**Zymomonas mobilis SnoaL (ZMO0174)**

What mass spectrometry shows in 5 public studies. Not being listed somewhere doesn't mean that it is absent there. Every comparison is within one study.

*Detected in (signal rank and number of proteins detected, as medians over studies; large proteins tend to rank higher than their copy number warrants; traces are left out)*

cultured cells [#930 of 1600 (4 studies, 850 to 980)]

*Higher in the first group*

Zymomonas mobilis ZM4 cultures in minimal glucose medium; oxygen exposure for 30 min vs anaerobic time zero: 1.6-fold (n=3)
Zymomonas mobilis ZM4 cultures in minimal glucose medium; oxygen exposure for 60 min vs anaerobic time zero: 1.8-fold (n=3)
Zymomonas mobilis ZM4 cultures in minimal glucose medium; oxygen exposure for 120 min vs anaerobic time zero: 2.2-fold (n=3)
Zymomonas mobilis ZM4 cells grown in rich medium with glucose; aerobic vs anaerobic growth, rich medium, growth phase: 1.9-fold (n=3)
Zymomonas mobilis ZM4 cells grown in rich medium with glucose; aerobic vs anaerobic growth, rich medium, stationary phase: 1.7-fold (n=3)
Zymomonas mobilis ZM4 cultures grown anaerobically; 0.6 M ethanol vs untreated minimal medium: 2.1-fold (n=3)
Zymomonas mobilis ZM4 cultures grown anaerobically; 0.8 M ethanol vs untreated minimal medium: 2.5-fold (n=3)
Zymomonas mobilis ZM4 cultures grown anaerobically; 0.1 M isobutanol vs untreated minimal medium: 2.7-fold (n=4)
Zymomonas mobilis ZM4 cultures grown anaerobically; 0.15 M isobutanol vs untreated minimal medium: 4.2-fold (n=4)